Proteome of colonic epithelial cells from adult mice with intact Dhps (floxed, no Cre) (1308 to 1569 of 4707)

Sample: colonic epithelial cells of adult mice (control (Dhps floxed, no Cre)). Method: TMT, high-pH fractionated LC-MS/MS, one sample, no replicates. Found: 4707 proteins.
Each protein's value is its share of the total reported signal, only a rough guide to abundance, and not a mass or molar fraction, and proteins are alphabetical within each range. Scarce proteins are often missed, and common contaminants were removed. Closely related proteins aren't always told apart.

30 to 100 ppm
{"gene": "Aars1", "name": "Alanine--tRNA ligase, cytoplasmic"}
{"gene": "Abcb7", "name": "Iron-sulfur clusters transporter ABCB7, mitochondrial"}
{"gene": "Abcb8", "name": "Mitochondrial potassium channel ATP-binding subunit"}
{"gene": "Acot7", "name": "Cytosolic acyl coenzyme A thioester hydrolase"}
{"gene": "Add1", "name": "Alpha-adducin"}
{"gene": "Adgrg7", "name": "Adhesion G-protein coupled receptor G7"}
{"gene": "Afg1l", "name": "AFG1-like ATPase"}
{"gene": "Agk", "name": "Acylglycerol kinase, mitochondrial"}
{"gene": "Agpat2", "name": "1-acyl-sn-glycerol-3-phosphate acyltransferase beta"}
{"gene": "Agpat5", "name": "1-acyl-sn-glycerol-3-phosphate acyltransferase epsilon"}
{"gene": "Aimp1", "name": "Aminoacyl tRNA synthase complex-interacting multifunctional protein 1"}
{"gene": "Akap9", "name": "A-kinase anchor protein 9"}
{"gene": "Ano10", "name": "Anoctamin-10"}
{"gene": "Apeh", "name": "Acylamino-acid-releasing enzyme"}
{"gene": "Arf6", "name": "ADP-ribosylation factor 6"}
{"gene": "Arfgap1", "name": "ADP-ribosylation factor GTPase-activating protein 1"}
{"gene": "Arfgef1", "name": "Brefeldin A-inhibited guanine nucleotide-exchange protein 1"}
{"gene": "Arglu1", "name": "Arginine and glutamate-rich protein 1"}
{"gene": "Arl6ip1", "name": "ADP-ribosylation factor-like protein 6-interacting protein 1"}
{"gene": "Aup1", "name": "Lipid droplet-regulating VLDL assembly factor AUP1"}
{"gene": "Bcl2l13", "name": "Bcl-2-like protein 13"}
{"gene": "Bclaf1", "name": "Bcl-2-associated transcription factor 1"}
{"gene": "Bnip1", "name": "Vesicle transport protein SEC20"}
{"gene": "Bub3", "name": "Mitotic checkpoint protein BUB3"}
{"gene": "Cab39", "name": "Calcium-binding protein 39"}
{"gene": "Capn5", "name": "Calpain-5"}
{"gene": "Caprin1", "name": "Caprin-1"}
{"gene": "Cask", "name": "Peripheral plasma membrane protein CASK"}
{"gene": "Casp1", "name": "Caspase-1"}
{"gene": "Casp3", "name": "Caspase-3"}
{"gene": "Cav1", "name": "Caveolin-1"}
{"gene": "Cbr4", "name": "3-oxoacyl-[acyl-carrier-protein] reductase"}
{"gene": "Ccdc90b", "name": "Coiled-coil domain-containing protein 90B, mitochondrial"}
{"gene": "Cdc37", "name": "Hsp90 co-chaperone Cdc37"}
{"gene": "Chchd4", "name": "Mitochondrial intermembrane space import and assembly protein 40"}
{"gene": "Cherp", "name": "Calcium homeostasis endoplasmic reticulum protein"}
{"gene": "Chid1", "name": "Chitinase domain-containing protein 1"}
{"gene": "Chmp4b", "name": "Charged multivesicular body protein 4b"}
{"gene": "Clcn2", "name": "Chloride channel protein 2"}
{"gene": "Cldn3", "name": "Claudin-3"}
{"gene": "Cldn7", "name": "Claudin-7"}
{"gene": "Clpb", "name": "Mitochondrial disaggregase"}
{"gene": "Cnp", "name": "2',3'-cyclic-nucleotide 3'-phosphodiesterase"}
{"gene": "Coq6", "name": "Ubiquinone biosynthesis monooxygenase COQ6, mitochondrial"}
{"gene": "Cox7a2l", "name": "Cytochrome c oxidase subunit 7A2-like, mitochondrial"}
{"gene": "Cpne3", "name": "Copine-3"}
{"gene": "Cse1l", "name": "Exportin-2"}
{"gene": "Csnk1a1", "name": "Casein kinase I isoform alpha"}
{"gene": "Ctsa", "name": "Lysosomal protective protein"}
{"gene": "Ctsc", "name": "Dipeptidyl peptidase 1"}
{"gene": "Ctse", "name": "Cathepsin E"}
{"gene": "Ctsh", "name": "Pro-cathepsin H"}
{"gene": "Cwf19l1", "name": "CWF19-like protein 1"}
{"gene": "Cwh43", "name": "PGAP2-interacting protein"}
{"gene": "Cyfip1", "name": "Cytoplasmic FMR1-interacting protein 1"}
{"gene": "Dars2", "name": "Aspartate--tRNA ligase, mitochondrial"}
{"gene": "Ddx17", "name": "Probable ATP-dependent RNA helicase DDX17"}
{"gene": "Ddx39a", "name": "ATP-dependent RNA helicase DDX39A"}
{"gene": "Dglucy", "name": "D-glutamate cyclase, mitochondrial"}
{"gene": "Dhrs7", "name": "Dehydrogenase/reductase SDR family member 7"}
{"gene": "Diablo", "name": "Diablo IAP-binding mitochondrial protein"}
{"gene": "Diaph1", "name": "Protein diaphanous homolog 1"}
{"gene": "Dnaja3", "name": "DnaJ homolog subfamily A member 3, mitochondrial"}
{"gene": "Dnajc10", "name": "DnaJ homolog subfamily C member 10"}
{"gene": "Dnpep", "name": "Aspartyl aminopeptidase"}
{"gene": "Dync1i2", "name": "Cytoplasmic dynein 1 intermediate chain 2"}
{"gene": "Dync1li1", "name": "Cytoplasmic dynein 1 light intermediate chain 1"}
{"gene": "Edem3", "name": "ER degradation-enhancing alpha-mannosidase-like protein 3"}
{"gene": "Ehd1", "name": "EH domain-containing protein 1"}
{"gene": "Eif2s1", "name": "Eukaryotic translation initiation factor 2 subunit 1"}
{"gene": "Eif2s3x", "name": "Eukaryotic translation initiation factor 2 subunit 3, X-linked"}
{"gene": "Eif3e", "name": "Eukaryotic translation initiation factor 3 subunit E"}
{"gene": "Eif3g", "name": "Eukaryotic translation initiation factor 3 subunit G"}
{"gene": "Eif3h", "name": "Eukaryotic translation initiation factor 3 subunit H"}
{"gene": "Eif3l", "name": "Eukaryotic translation initiation factor 3 subunit L"}
{"gene": "Eif4b", "name": "Eukaryotic translation initiation factor 4B"}
{"gene": "Eif5", "name": "Eukaryotic translation initiation factor 5"}
{"gene": "Eif5b", "name": "Eukaryotic translation initiation factor 5B"}
{"gene": "Elob", "name": "Elongin-B"}
{"gene": "Emc2", "name": "ER membrane protein complex subunit 2"}
{"gene": "Emc7", "name": "Endoplasmic reticulum membrane protein complex subunit 7"}
{"gene": "Emc8", "name": "ER membrane protein complex subunit 8"}
{"gene": "Eml4", "name": "Echinoderm microtubule-associated protein-like 4"}
{"gene": "Epb41l2", "name": "Band 4.1-like protein 2"}
{"gene": "Eps8l3", "name": "Epidermal growth factor receptor kinase substrate 8-like protein 3"}
{"gene": "Esd", "name": "S-formylglutathione hydrolase"}
{"gene": "Etf1", "name": "Eukaryotic peptide chain release factor subunit 1"}
{"gene": "Ewsr1", "name": "RNA-binding protein EWS"}
{"gene": "Faah", "name": "Fatty-acid amide hydrolase 1"}
{"gene": "Fam20b", "name": "Glycosaminoglycan xylosylkinase"}
{"gene": "Fbp2", "name": "Fructose-1,6-bisphosphatase isozyme 2"}
{"gene": "Fis1", "name": "Mitochondrial fission 1 protein"}
{"gene": "Fkbp11", "name": "Peptidyl-prolyl cis-trans isomerase FKBP11"}
{"gene": "Gak", "name": "Cyclin-G-associated kinase"}
{"gene": "Gba1", "name": "Lysosomal acid glucosylceramidase"}
{"gene": "Gfer", "name": "FAD-linked sulfhydryl oxidase ALR"}
{"gene": "Glo1", "name": "Lactoylglutathione lyase"}
{"gene": "Gng5", "name": "Guanine nucleotide-binding protein G(I)/G(S)/G(O) subunit gamma-5"}
{"gene": "Golga3", "name": "Golgin subfamily A member 3"}
{"gene": "Gsdmd", "name": "Gasdermin-D"}
{"gene": "Gspt1", "name": "Eukaryotic peptide chain release factor GTP-binding subunit ERF3A"}
{"gene": "Gss", "name": "Glutathione synthetase"}
{"gene": "Gsta4", "name": "Glutathione S-transferase A4"}
{"gene": "H2ac20", "name": "Histone H2A type 2-C"}
{"gene": "H6pd", "name": "GDH/6PGL endoplasmic bifunctional protein"}
{"gene": "Hacd3", "name": "Very-long-chain (3R)-3-hydroxyacyl-CoA dehydratase 3"}
{"gene": "Hdgf", "name": "Hepatoma-derived growth factor"}
{"gene": "Hmgn5", "name": "High mobility group nucleosome-binding domain-containing protein 5"}
{"gene": "Hpcal1", "name": "Hippocalcin-like protein 1"}
{"gene": "Hsd17b8", "name": "(3R)-3-hydroxyacyl-CoA dehydrogenase"}
{"gene": "Hspa4l", "name": "Heat shock 70 kDa protein 4L"}
{"gene": "Hsph1", "name": "Heat shock protein 105 kDa"}
{"gene": "Htatsf1", "name": "17S U2 SnRNP complex component HTATSF1"}
{"gene": "Huwe1", "name": "E3 ubiquitin-protein ligase HUWE1"}
{"gene": "Iars1", "name": "Isoleucine--tRNA ligase, cytoplasmic"}
{"gene": "Ik", "name": "Protein Red"}
{"gene": "Ipo5", "name": "Importin-5"}
{"gene": "Ist1", "name": "IST1 homolog"}
{"gene": "Itgav", "name": "Integrin alpha-V"}
{"gene": "L1cam", "name": "Neural cell adhesion molecule L1"}
{"gene": "Lamp1", "name": "Lysosome-associated membrane glycoprotein 1"}
{"gene": "Lclat1", "name": "Lysocardiolipin acyltransferase 1"}
{"gene": "Lgals3bp", "name": "Galectin-3-binding protein"}
{"gene": "Lin7c", "name": "Protein lin-7 homolog C"}
{"gene": "Lnpep", "name": "Leucyl-cystinyl aminopeptidase"}
{"gene": "Lyn", "name": "Tyrosine-protein kinase Lyn"}
{"gene": "Lypla1", "name": "Acyl-protein thioesterase 1"}
{"gene": "Manba", "name": "Beta-mannosidase"}
{"gene": "Mapk1", "name": "Mitogen-activated protein kinase 1"}
{"gene": "Mark2", "name": "Serine/threonine-protein kinase MARK2"}
{"gene": "Mars1", "name": "Methionine--tRNA ligase, cytoplasmic"}
{"gene": "Mfn1", "name": "Mitofusin-1"}
{"gene": "Mgst3", "name": "Glutathione S-transferase 3, mitochondrial"}
{"gene": "Mki67", "name": "Proliferation marker protein Ki-67"}
{"gene": "Mpc1", "name": "Mitochondrial pyruvate carrier 1"}
{"gene": "Mrpl19", "name": "Large ribosomal subunit protein bL19m"}
{"gene": "Mrpl24", "name": "Large ribosomal subunit protein uL24m"}
{"gene": "Mrpl27", "name": "Large ribosomal subunit protein bL27m"}
{"gene": "Mrpl28", "name": "Large ribosomal subunit protein bL28m"}
{"gene": "Mrpl38", "name": "Large ribosomal subunit protein mL38"}
{"gene": "Mrpl45", "name": "Large ribosomal subunit protein mL45"}
{"gene": "Mrpl46", "name": "Large ribosomal subunit protein mL46"}
{"gene": "Mrpl47", "name": "Large ribosomal subunit protein uL29m"}
{"gene": "Mrpl50", "name": "Large ribosomal subunit protein mL50"}
{"gene": "Mrps30", "name": "Large ribosomal subunit protein mL65"}
{"gene": "Mrps34", "name": "Small ribosomal subunit protein mS34"}
{"gene": "Mrps7", "name": "Small ribosomal subunit protein uS7m"}
{"gene": "Mt-Cyb", "name": "Cytochrome b"}
{"gene": "Mycbp", "name": "c-Myc-binding protein"}
{"gene": "Naa15", "name": "N-alpha-acetyltransferase 15, NatA auxiliary subunit"}
{"gene": "Ndufa11", "name": "NADH dehydrogenase [ubiquinone] 1 alpha subcomplex subunit 11"}
{"gene": "Ndufaf1", "name": "Complex I intermediate-associated protein 30, mitochondrial"}
{"gene": "Neu1", "name": "Sialidase-1"}
{"gene": "Nfu1", "name": "NFU1 iron-sulfur cluster scaffold homolog, mitochondrial"}
{"gene": "Niban1", "name": "Protein Niban 1"}
{"gene": "Nipsnap3b", "name": "Protein NipSnap homolog 3B"}
{"gene": "Nit2", "name": "Omega-amidase NIT2"}
{"gene": "Nlrx1", "name": "NLR family member X1"}
{"gene": "Nme3", "name": "Nucleoside diphosphate kinase 3"}
{"gene": "Nop2", "name": "28S rRNA (cytosine-C(5))-methyltransferase"}
{"gene": "Nptn", "name": "Neuroplastin"}
{"gene": "Nqo1", "name": "NAD(P)H dehydrogenase [quinone] 1"}
{"gene": "Nup133", "name": "Nuclear pore complex protein Nup133"}
{"gene": "Nup54", "name": "Nuclear pore complex protein Nup54"}
{"gene": "Os9", "name": "Protein OS-9"}
{"gene": "Pacsin2", "name": "Protein kinase C and casein kinase substrate in neurons protein 2"}
{"gene": "Pafah2", "name": "Platelet-activating factor acetylhydrolase 2, cytoplasmic"}
{"gene": "Pak2", "name": "Serine/threonine-protein kinase PAK 2"}
{"gene": "Pcbp2", "name": "Poly(rC)-binding protein 2"}
{"gene": "Pdcd4", "name": "Programmed cell death protein 4"}
{"gene": "Pde2a", "name": "cGMP-dependent 3',5'-cyclic phosphodiesterase"}
{"gene": "Pds5a", "name": "Sister chromatid cohesion protein PDS5 homolog A"}
{"gene": "Pebp1", "name": "Phosphatidylethanolamine-binding protein 1"}
{"gene": "Pgam5", "name": "Serine/threonine-protein phosphatase PGAM5, mitochondrial"}
{"gene": "Phf5a", "name": "PHD finger-like domain-containing protein 5A"}
{"gene": "Pigk", "name": "GPI-anchor transamidase"}
{"gene": "Pkp3", "name": "Plakophilin-3"}
{"gene": "Pld1", "name": "Phospholipase D1"}
{"gene": "Ppid", "name": "Peptidyl-prolyl cis-trans isomerase D"}
{"gene": "Ppp1r12a", "name": "Protein phosphatase 1 regulatory subunit 12A"}
{"gene": "Prkcd", "name": "Protein kinase C delta type"}
{"gene": "Prpf3", "name": "U4/U6 small nuclear ribonucleoprotein Prp3"}
{"gene": "Prpf4", "name": "U4/U6 small nuclear ribonucleoprotein Prp4"}
{"gene": "Prpf40a", "name": "Pre-mRNA-processing factor 40 homolog A"}
{"gene": "Prpf6", "name": "Pre-mRNA-processing factor 6"}
{"gene": "Psmd12", "name": "26S proteasome non-ATPase regulatory subunit 12"}
{"gene": "Psmd5", "name": "26S proteasome non-ATPase regulatory subunit 5"}
{"gene": "Psmd7", "name": "26S proteasome non-ATPase regulatory subunit 7"}
{"gene": "Ptgfrn", "name": "Prostaglandin F2 receptor negative regulator"}
{"gene": "Ptp4a2", "name": "Protein tyrosine phosphatase type IVA 2"}
{"gene": "Ptrh2", "name": "Peptidyl-tRNA hydrolase 2, mitochondrial"}
{"gene": "Pura", "name": "Transcriptional activator protein Pur-alpha"}
{"gene": "Q91V76", "name": "Ester hydrolase C11orf54 homolog"}
{"gene": "Qdpr", "name": "Dihydropteridine reductase"}
{"gene": "Rabac1", "name": "Prenylated Rab acceptor protein 1"}
{"gene": "Rabl3", "name": "Rab-like protein 3"}
{"gene": "Rala", "name": "Ras-related protein Ral-A"}
{"gene": "Ranbp1", "name": "Ran-specific GTPase-activating protein"}
{"gene": "Rbm47", "name": "RNA-binding protein 47"}
{"gene": "Rdh13", "name": "Retinol dehydrogenase 13"}
{"gene": "Rdh16", "name": "Retinol dehydrogenase 16"}
{"gene": "Rep15", "name": "Rab15 effector protein"}
{"gene": "Retsat", "name": "All-trans-retinol 13,14-reductase"}
{"gene": "Ric8a", "name": "Chaperone Ric-8A"}
{"gene": "Rmdn1", "name": "Regulator of microtubule dynamics protein 1"}
{"gene": "Rmdn3", "name": "Regulator of microtubule dynamics protein 3"}
{"gene": "Rplp1", "name": "Large ribosomal subunit protein P1"}
{"gene": "Ruvbl2", "name": "RuvB-like 2"}
{"gene": "S100a13", "name": "Protein S100-A13"}
{"gene": "S100a16", "name": "Protein S100-A16"}
{"gene": "Safb", "name": "Scaffold attachment factor B1"}
{"gene": "Sarnp", "name": "SAP domain-containing ribonucleoprotein"}
{"gene": "Sart1", "name": "U4/U6.U5 tri-snRNP-associated protein 1"}
{"gene": "Scarb2", "name": "Lysosome membrane protein 2"}
{"gene": "Sf3b5", "name": "Splicing factor 3B subunit 5"}
{"gene": "Sh3bgrl3", "name": "SH3 domain-binding glutamic acid-rich-like protein 3"}
{"gene": "Skt", "name": "Sickle tail protein"}
{"gene": "Slc25a22", "name": "Mitochondrial glutamate carrier 1"}
{"gene": "Slc35b2", "name": "Adenosine 3'-phospho 5'-phosphosulfate transporter 1"}
{"gene": "Slc35g1", "name": "Solute carrier family 35 member G1"}
{"gene": "Slc44a4", "name": "Choline transporter-like protein 4"}
{"gene": "Slc67a1", "name": "Solute carrier family 22 member 18"}
{"gene": "Slc6a14", "name": "Sodium- and chloride-dependent neutral and basic amino acid transporter B(0+)"}
{"gene": "Smu1", "name": "WD40 repeat-containing protein SMU1"}
{"gene": "Snrpb2", "name": "U2 small nuclear ribonucleoprotein B''"}
{"gene": "Snrpn", "name": "Small nuclear ribonucleoprotein-associated protein N"}
{"gene": "Snx1", "name": "Sorting nexin-1"}
{"gene": "Snx5", "name": "Sorting nexin-5"}
{"gene": "Spcs3", "name": "Signal peptidase complex subunit 3"}
{"gene": "Spr", "name": "Sepiapterin reductase"}
{"gene": "Spryd4", "name": "SPRY domain-containing protein 4"}
{"gene": "Srp54", "name": "Signal recognition particle subunit SRP54"}
{"gene": "Srp68", "name": "Signal recognition particle subunit SRP68"}
{"gene": "Srsf3", "name": "Serine/arginine-rich splicing factor 3"}
{"gene": "Srsf7", "name": "Serine/arginine-rich splicing factor 7"}
{"gene": "Stmn1", "name": "Stathmin"}
{"gene": "Strap", "name": "Serine-threonine kinase receptor-associated protein"}
{"gene": "Strn", "name": "Striatin"}
{"gene": "Stx7", "name": "Syntaxin-7"}
{"gene": "Surf4", "name": "Surfeit locus protein 4"}
{"gene": "Synj2bp", "name": "Synaptojanin-2-binding protein"}
{"gene": "Taco1", "name": "Translational activator of cytochrome c oxidase 1"}
{"gene": "Tars2", "name": "Threonine--tRNA ligase, mitochondrial"}
{"gene": "Tbl2", "name": "Transducin beta-like protein 2"}
{"gene": "Tcerg1", "name": "Transcription elongation regulator 1"}
{"gene": "Tmed5", "name": "Transmembrane emp24 domain-containing protein 5"}
{"gene": "Tmem205", "name": "Transmembrane protein 205"}
{"gene": "Tmod3", "name": "Tropomodulin-3"}
{"gene": "Tmx2", "name": "Thioredoxin-related transmembrane protein 2"}
{"gene": "Tnks1bp1", "name": "182 kDa tankyrase-1-binding protein"}
{"gene": "Tor1aip2", "name": "Torsin-1A-interacting protein 2"}
{"gene": "Tpm3", "name": "Tropomyosin alpha-3 chain"}
{"gene": "Tpp2", "name": "Tripeptidyl-peptidase 2"}
{"gene": "Tra2b", "name": "Transformer-2 protein homolog beta"}
{"gene": "Trp53i11", "name": "Tumor protein p53-inducible protein 11"}
{"gene": "Twf1", "name": "Twinfilin-1"}
{"gene": "Uba2", "name": "SUMO-activating enzyme subunit 2"}
{"gene": "Ube2i", "name": "SUMO-conjugating enzyme UBC9"}
{"gene": "Ufsp2", "name": "Ufm1-specific protease 2"}
{"gene": "Upf1", "name": "Regulator of nonsense transcripts 1"}
{"gene": "Usp14", "name": "Ubiquitin carboxyl-terminal hydrolase 14"}
{"gene": "Usp5", "name": "Ubiquitin carboxyl-terminal hydrolase 5"}